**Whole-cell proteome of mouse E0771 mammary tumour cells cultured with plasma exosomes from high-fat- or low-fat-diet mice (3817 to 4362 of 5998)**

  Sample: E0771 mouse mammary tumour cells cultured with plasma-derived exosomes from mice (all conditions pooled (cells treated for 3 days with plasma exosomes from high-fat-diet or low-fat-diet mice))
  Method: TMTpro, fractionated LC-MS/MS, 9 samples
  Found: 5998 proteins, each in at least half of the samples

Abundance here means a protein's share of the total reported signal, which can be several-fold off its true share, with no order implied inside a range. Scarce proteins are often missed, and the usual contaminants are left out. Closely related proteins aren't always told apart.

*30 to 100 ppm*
  Acsf3 [Q3URE1]
  Arid3a [Q62431]
  Bccip [Q9CWI3]
  Cep41 [Q99NF3]
  Cog6 [Q8R3I3]
  Cul7 [Q8VE73]
  E2f4 [Q8R0K9]
  Gadd45gip1 [Q9CR59]
  Htra2 [Q9JIY5]
  Ncdn [Q9Z0E0]
  Nup42 [Q8CIC2]
  Optn [Q8K3K8]
  Orc2 [Q60862]
  Q9D937 – Uncharacterized protein C11orf98 homolog
  Rhot2 [Q8JZN7]
  Rybp [Q8CCI5]
  Safb2 [Q80YR5]
  Sh3bgrl2 [Q8BG73]
  Smad2/Smad3 [Q62432]
  Spice1 [Q8C804]
  Tbck [Q8BM85]
  Tep1 [P97499]
  Thap12 [Q9CUX1]
  Timm9 [Q9WV98]
  Ttc3 [O88196]
  Ttc7a [Q8BGB2]
  Usp25 [P57080]
  Wdr6 [Q99ME2]
  Zfyve16 [Q80U44]
  Znf219 [Q6IQX8]

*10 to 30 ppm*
  Aars2 [Q14CH7]
  Abcb10 [Q9JI39]
  Abhd14b [Q8VCR7]
  Acap2 [Q6ZQK5]
  Acbd3 [Q8BMP6]
  Acot2 [Q9QYR9]
  Acp1 [Q9D358]
  Actr8 [Q8R2S9]
  Adamts1 [P97857]
  Adgrg1 [Q8K209]
  Adh7 [Q64437]
  Adi1 [Q99JT9]
  Adprh [P54923]
  Adss1 [P28650]
  Ahcyl2 [Q68FL4]
  Aida [Q8C4Q6]
  Aifm2 [Q8BUE4]
  Akap10 [O88845]
  Akr1e2 [Q9DCT1]
  Aldh16a1 [Q571I9]
  Alg1 [Q921Q3]
  Alg11 [Q3TZM9]
  Alg2 [Q9DBE8]
  Alkbh8 [Q80Y20]
  Alms1 [Q8K4E0]
  Anapc1 [P53995]
  Anapc2 [Q8BZQ7]
  Angptl2 [Q9R045]
  Aplf [Q9D842]
  Apobr [Q8VBT6]
  Aptx [Q7TQC5]
  Arfip2 [Q8K221]
  Arhgap11a [Q80Y19]
  Arhgap23 [Q69ZH9]
  Arid1b [E9Q4N7]
  Arl14ep [Q8BIX3]
  Arl4c [P61208]
  Arl6ip5 [Q8R5J9]
  Armc8 [Q9DBR3]
  Asb6 [Q91ZU1]
  Asf1a [Q9CQE6]
  Ate1 [Q9Z2A5]
  Atg5 [Q99J83]
  Atp13a3 [Q5XF89]
  Atp6v1d [P57746]
  Atpaf2 [Q91YY4]
  Atpsckmt [Q9D1Z3]
  Atr [Q9JKK8]
  Atrip [Q8BMG1]
  Atxn1 [P54254]
  Axin1 [O35625]
  B3GNT2 [Q9Z222]
  Babam2 [Q8K3W0]
  Bard1 [O70445]
  Bcl7b [Q921K9]
  Bcl9l [Q67FY2]
  Bclaf3 [A2AG58]
  Bdh2 [Q8JZV9]
  Bin2 [D3Z6Q9]
  Bloc1s2 [Q9CWG9]
  Bloc1s4 [Q8VED2]
  Bora [Q8BS90]
  Braf [P28028]
  Brd9 [Q3UQU0]
  Bud13 [Q8R149]
  Cask [O70589]
  Casp8ap2 [Q9WUF3]
  Casp9 [Q8C3Q9]
  Cbfa2t2 [O70374]
  Ccdc18 [Q640L5]
  Ccdc25 [Q78PG9]
  Ccdc91 [Q9D8L5]
  Ccz1 [Q8C1Y8]
  Cd82 [P40237]
  Cdc123 [Q8CII2]
  Cdc37l1 [Q9CZP7]
  Cdc42ep5 [Q9Z0X0]
  Cdca5 [Q9CPY3]
  Cdk10 [Q3UMM4]
  Cdk5rap2 [Q8K389]
  Cdk6 [Q64261]
  Cdk8/Cdk19 [Q8R3L8]
  Cdt1 [Q8R4E9]
  Cdyl2 [Q9D5D8]
  Cebpg [P53568]
  Cenpc [P49452]
  Cenpt [Q3TJM4]
  Cenpu [Q8C4M7]
  Cep170b [Q80U49]
  Cers5 [Q9D6K9]
  Cggbp1 [Q8BHG9]
  Chchd2 [Q9D1L0]
  Chfr [Q810L3]
  Chmp7 [Q8R1T1]
  Ciao2b [Q9D187]
  Clk1 [P22518]
  Cog7 [Q3UM29]
  Commd4 [Q9CQ02]
  Cops5 [O35864]
  Coq4 [Q8BGB8]
  Coq5 [Q9CXI0]
  Crlf3 [Q9Z2L7]
  Csf1 [P07141]
  Ctbs [Q8R242]
  Ctsa [P16675]
  Ctu2 [Q3U308]
  Cyld [Q80TQ2]
  Cyp20a1 [Q8BKE6]
  D17h6s53e [Q9Z1R4]
  D8Ertd738e [Q8R1F0]
  Daxx [O35613]
  Dbt [P53395]
  Dctd [Q8K2D6]
  Ddrgk1 [Q80WW9]
  Ddx11 [Q6AXC6]
  Decr1 [Q9CQ62]
  Dennd6a [Q8BH65]
  Dguok [Q9QX60]
  Dhcr24 [Q8VCH6]
  Dhps [Q3TXU5]
  Dnajb11 [Q99KV1]
  Dnajc18 [Q9CZJ9]
  Dnajc25 [A2ALW5]
  Dnlz [Q9D113]
  Dnm1 [P39053]
  Dock9 [Q8BIK4]
  Dppa2 [Q9CWH0]
  Dtx2 [Q8R3P2]
  Dusp12 [Q9D0T2]
  Eapp [Q5BU09]
  Eefsec [Q9JHW4]
  Efhd2 [Q9D8Y0]
  Egln1 [Q91YE3]
  Eif1ax [Q8BMJ3]
  Eif4e2 [Q8BMB3]
  Elp5 [Q99L85]
  Emc2 [Q9CRD2]
  Eng [Q63961]
  Enkd1 [Q7TSV9]
  Epc2 [Q8C0I4]
  Epdr1 [Q99M71]
  Epn1/Epn3 [Q80VP1]
  Ergic1 [Q9DC16]
  Ergic2 [Q9CR89]
  Ergic3 [Q9CQE7]
  Esco2 [Q8CIB9]
  Ets1 [P27577]
  Evl [P70429]
  Exoc3l4 [Q6DIA2]
  Exoc6b [A6H5Z3]
  Exosc1 [Q9DAA6]
  Exosc7 [Q9D0M0]
  Ext2 [P70428]
  Eya3 [P97480]
  Faap24 [Q8BHL6]
  Fam234a [Q8C0Z1]
  Fam83d [Q9D7I8]
  Fam91a1 [Q3UVG3]
  Farp1 [F8VPU2]
  Farp2 [Q91VS8]
  Fbxl8 [Q8CIG9]
  Fbxo4 [Q8CHQ0]
  Fbxw8 [Q8BIA4]
  Fgfr1 [P16092]
  Fhip1b [Q3U2I3]
  Fig4 [Q91WF7]
  Flad1 [Q8R123]
  Foxo3 [Q9WVH4]
  Fra10ac1 [Q8BP78]
  Frmd6 [Q8C0V9]
  Gabpb1 [Q00420]
  Galns [Q571E4]
  Gamt [O35969]
  Gbp2 [Q9Z0E6]
  Gcfc2 [Q8BKT3]
  Gemin2 [Q9CQQ4]
  Gfer [P56213]
  Ghdc [Q99J23]
  Gins4 [Q99LZ3]
  Glb1 [P23780]
  Glipr2 [Q9CYL5]
  Glul [P15105]
  Gmpr2 [Q99L27]
  Gna13 [P27601]
  Gng12 [Q9DAS9]
  Gpbp1 [Q6NXH3]
  Grsf1 [Q8C5Q4]
  Gsdmd [Q9D8T2]
  Gsta4 [P24472]
  Gtf2a2 [Q80ZM7]
  Gtf2b [P62915]
  Gtpbp10 [Q8K013]
  Gtpbp8 [Q9CY28]
  Hcfc2 [Q9D968]
  Herpud1 [Q9JJK5]
  Hexa [P29416]
  Hexb [P20060]
  Hgh1 [Q8C3I8]
  Hip1 [Q8VD75]
  Hmces [Q8R1M0]
  Homer3 [Q99JP6]
  Hs2st1 [Q8R3H7]
  Hsbp1 [Q9CQZ1]
  Htt [P42859]
  Hyal2 [O35632]
  Igsf8 [Q8R366]
  Il1rap [Q61730]
  Impa1 [O55023]
  Ing2 [Q9ESK4]
  Inip [Q3TXT3]
  Ino80 [Q6ZPV2]
  Ints11 [Q9CWS4]
  Ints12 [Q9D168]
  Irgq [Q8VIM9]
  Iscu [Q9D7P6]
  Itprid2 [Q922B9]
  Kansl1 [Q80TG1]
  Kcnn4 [O89109]
  Kdm4c [Q8VCD7]
  Kiaa0319l [Q8K135]
  Kif18a [Q91WD7]
  Kifap3 [P70188]
  Klhdc2 [Q4G5Y1]
  Klhl22 [Q99JN2]
  L2hgdh [Q91YP0]
  Lamb1 [P02469]
  Lamtor2 [Q9JHS3]
  Lancl1 [O89112]
  Lars2 [Q8VDC0]
  Lemd3 [Q9WU40]
  Lrif1 [Q8CDD9]
  Lrp6 [O88572]
  Lrrc41 [Q8K1C9]
  Lrrc45 [Q8CIM1]
  Ltbr [P50284]
  Luc7l2 [Q7TNC4]
  Lypla1 [P97823]
  Lyrm7 [Q9DA03]
  Lzic [Q8K3C3]
  Mafg [O54790]
  Marf1 [Q8BJ34]
  Mbd2 [Q9Z2E1]
  Mbip [Q99LQ1]
  Mcoln1 [Q99J21]
  Meaf6 [Q2VPQ9]
  Med14 [A2ABV5]
  Med15 [Q924H2]
  Med17 [Q8VCD5]
  Med22 [Q62276]
  Mical2 [Q8BML1]
  Mief1 [Q8BGV8]
  Mien1 [Q9CQ86]
  Minpp1 [Q9Z2L6]
  Mios [Q8VE19]
  Mipep [A6H611]
  Mlh1 [Q9JK91]
  Mlst8 [Q9DCJ1]
  Mnt [O08789]
  Morc1 [Q9WVL5]
  Mpst [Q99J99]
  Mrm3 [Q5ND52]
  Mrpl17 [Q9D8P4]
  Mrpl4 [Q9DCU6]
  Mrpl41 [Q9CQN7]
  Mrpl45 [Q9D0Q7]
  Mrps12 [O35680]
  Mrps25 [Q9D125]
  Mrps28 [Q9CY16]
  Msrb3 [Q8BU85]
  Mtfp1 [Q9CRB8]
  Mtif2 [Q91YJ5]
  Mtres1 [Q9CQF4]
  Mtrf1 [Q8K126]
  Mxra8 [Q9DBV4]
  Myd88 [P22366]
  Mydgf [Q9CPT4]
  Mynn [Q99MD8]
  N4bp1 [Q6A037]
  Nab2 [Q61127]
  Nars2 [Q8BGV0]
  Nav3 [Q80TN7]
  Nbr1 [P97432]
  Ncapd3 [Q6ZQK0]
  Ncln [Q8VCM8]
  Ncoa2 [Q61026]
  Ncoa6 [Q9JL19]
  Ndrg2 [Q9QYG0]
  Ndufa12 [Q7TMF3]
  Ndufaf1 [Q9CWX2]
  Ndufs5 [Q99LY9]
  Ndufv2 [Q9D6J6]
  Nek4 [Q9Z1J2]
  Nek9 [Q8K1R7]
  Nepro [Q8R2U2]
  Nfil3 [O08750]
  Nfkbib [Q60778]
  Nfya [P23708]
  Nhej1 [Q3KNJ2]
  Nhlrc3 [Q8CCH2]
  Nhsl3 [A2A7S8]
  Nmnat1 [Q9EPA7]
  Npdc1 [Q64322]
  Nqo1 [Q64669]
  Nrbp1 [Q99J45]
  Nsmce2 [Q91VT1]
  Nt5c [Q9JM14]
  Nudt3 [Q9JI46]
  Nudt4 [Q8R2U6]
  Nuf2 [Q99P69]
  Nup37 [Q9CWU9]
  Nup43 [P59235]
  Obi1 [Q8K2Y0]
  Opa3 [Q505D7]
  Osbpl1a [Q91XL9]
  Paxbp1 [P58501]
  Pcgf6 [Q99NA9]
  Pcyox1 [Q9CQF9]
  Pdcd2l [Q8C5N5]
  Pde4dip [Q80YT7]
  Pdgfra [P26618]
  Pea15 [Q62048]
  Pfkfb4/Pfkfb1 [Q6DTY7]
  Phc3 [Q8CHP6]
  Phf19 [Q9CXG9]
  Pip4p1 [Q3TWL2]
  Pip5k1c [O70161]
  Pkd2 [O35245]
  Pla2g4a [P47713]
  Plekhf1 [Q3TB82]
  Pnkp [Q9JLV6]
  Poglut1 [Q8BYB9]
  Polr2l [P62876]
  Polr3c [Q9D483]
  Polr3e [Q9CZT4]
  Polr3k [Q9CQZ7]
  Ppfia2 [Q8BSS9]
  Ppm1d [Q9QZ67]
  Ppp2r2d [Q925E7]
  Ppt1 [O88531]
  Prepl [Q8C167]
  Prkrip1 [Q9CWV6]
  Prmt3 [Q922H1]
  Prorp [Q8JZY4]
  Prpf18 [Q8BM39]
  Prr3 [Q811B5]
  Psmd10 [Q9Z2X2]
  Psmd8 [Q9CX56]
  Psmd9 [Q9CR00]
  Ptbp2 [Q91Z31]
  Ptcd1 [Q8C2E4]
  Pter [Q60866]
  Ptgr3 [Q8BGC4]
  Ptk2b [Q9QVP9]
  Q3TQI7 – Splicing factor C9orf78 homolog
  Q3UE31 – Uncharacterized protein KIAA0930 homolog
  Q5EBG8 – Uncharacterized protein C1orf50 homolog
  Q6PIU9 – Uncharacterized protein FLJ45252 homolog
  Q8VCE4 – Uncharacterized protein C9orf40 homolog
  Q91WD4 – UPF0415 protein C7orf25 homolog
  Rab12 [P35283]
  Rab34 [Q64008]
  Rabac1 [Q9Z0S9]
  Rabl3 [Q9D4V7]
  Rad17 [Q6NXW6]
  Raet1d/Raet1b/Raet1a [Q9JI58]
  Ralb [Q9JIW9]
  Ranbp9 [P69566]
  Rapgef2 [Q8CHG7]
  Rbm7 [Q9CQT2]
  Rbsn [Q80Y56]
  Rchy1 [Q9CR50]
  Rdh13 [Q8CEE7]
  Recql [Q9Z129]
  Rela [Q04207]
  Resf1 [Q5DTW7]
  Retsat [Q64FW2]
  Rheb [Q921J2]
  Rhoc [Q62159]
  Rhoj [Q9ER71]
  Rilpl2 [Q99LE1]
  Ripk2 [P58801]
  Rmc1 [Q8VC42]
  Rmnd5a [Q80YQ8]
  Rnf126 [Q91YL2]
  Rnf181 [Q9CY62]
  Ros1 [Q78DX7]
  Rpap1 [Q80TE0]
  Rps6ka4 [Q9Z2B9]
  Rragc/Rragd [Q99K70]
  Rsrc1 [Q9DBU6]
  Rtel1 [Q0VGM9]
  Runx2 [Q08775]
  Saal1 [Q9D2C2]
  Samd1 [D3YXK1]
  Sap30 [O88574]
  Sapcd2 [Q9D818]
  Saraf [Q8R3Q0]
  Sbf2 [E9PXF8]
  Scfd2 [Q8BTY8]
  Scnm1 [Q8K136]
  Sec24a [Q3U2P1]
  Septin8 [Q8CHH9]
  Serpine1 [P22777]
  Sestd1 [Q80UK0]
  Setd5 [Q5XJV7]
  Setd7 [Q8VHL1]
  Sf3b6 [P59708]
  Sh3d19 [Q91X43]
  Sh3glb2 [Q8R3V5]
  Sike1 [Q9CPR7]
  Sipa1 [P46062]
  Sipa1l2 [Q80TE4]
  Slc16a3 [P57787]
  Slc25a10 [Q9QZD8]
  Slc25a15 [Q9WVD5]
  Slc27a1 [Q60714]
  Slc38a1 [Q8K2P7]
  Slc7a5 [Q9Z127]
  Slpi [P97430]
  Smap [Q9R0P4]
  Smap1 [Q91VZ6]
  Smg6 [P61406]
  Sms [P97355]
  Snai1 [Q02085]
  Snapc4 [Q8BP86]
  Snrnp27 [Q8K194]
  Snrpd1 [P62315]
  Snupn [Q80W37]
  Sp1 [O89090]
  Spr [Q64105]
  Srp9 [P49962]
  Srpk2 [O54781]
  Srsf9 [Q9D0B0]
  Ssr3 [Q9DCF9]
  Stard7 [Q8R1R3]
  Stat6 [P52633]
  Sting1 [Q3TBT3]
  Strn4 [P58404]
  Stx17 [Q9D0I4]
  Stx8 [O88983]
  Suco [Q8C341]
  Suds3 [Q8BR65]
  Sumf1 [Q8R0F3]
  Supt20h [Q7TT00]
  Syf2 [Q9D198]
  Syn1 [O88935]
  Synj1 [Q8CHC4]
  Tab2 [Q99K90]
  Tacc2 [Q9JJG0]
  Tada1 [Q99LM9]
  Taf1c [Q6PDZ2]
  Tango6 [Q8C3S2]
  Tarbp2 [P97473]
  Tbc1d13 [Q8R3D1]
  Tbc1d8b [A3KGB4]
  Tbce [Q8CIV8]
  Tbl1x [Q9QXE7]
  Tbrg1 [Q3UB74]
  Tcf12 [Q61286]
  Tcf25 [Q8R3L2]
  Telo2 [Q9DC40]
  Tfap2a [P34056]
  Tgs1 [Q923W1]
  Thap4 [Q6P3Z3]
  Timm17a [Q9Z0V8]
  Tiprl [Q8BH58]
  Tmem120a [Q8C1E7]
  Tmub2 [Q3V209]
  Tnip2 [Q99JG7]
  Tor1aip2 [Q8BYU6]
  Tpcn1 [Q9EQJ0]
  Tra2a [Q6PFR5]
  Trappc6b [Q9D289]
  Trim3 [Q9R1R2]
  Trim41 [Q5NCC3]
  Trmt11 [Q9CWH5]
  Trmt112 [Q9DCG9]
  Trpm7 [Q923J1]
  Trrap [Q80YV3]
  Trub1 [Q8C0D0]
  Tsc2 [Q61037]
  Ttc33 [Q9D6K7]
  Tti2 [Q8BGV4]
  Ttyh2 [Q3TH73]
  Tubgcp4 [Q9D4F8]
  Tyw3 [Q8BSA9]
  Ubxn7 [Q6P5G6]
  Uckl1 [Q91YL3]
  Uprt [B1AVZ0]
  Use1 [Q9CQ56]
  Vamp3 [P63024]
  Vps26b [Q8C0E2]
  Vrk2 [Q8BN21]
  Wdr13 [Q91V09]
  Wdr18 [Q4VBE8]
  Wdr73 [Q9CWR1]
  Wdr82 [Q8BFQ4]
  Wipi2 [Q80W47]
  Wls [Q6DID7]
  Xpc [P51612]
  Yif1b [Q9CX30]
  Ythdf1 [P59326]
  Zbtb11 [G5E8B9]
  Zcchc7 [B1AX39]
  Zfand5 [O88878]
  Zfp292 [Q9Z2U2]
  Zgpat [Q8VDM1]
  Zmym5 [Q3U2E2]
  Znf260 [Q62513]
  Znf276 [Q8CE64]
  Znf385a [Q8VD12]
  Znf511 [Q6P0X2]
  Znf532 [Q6NXK2]
  Znf592 [Q8BHZ4]
  Zscan21 [Q07231]
  Zwint [Q9CQU5]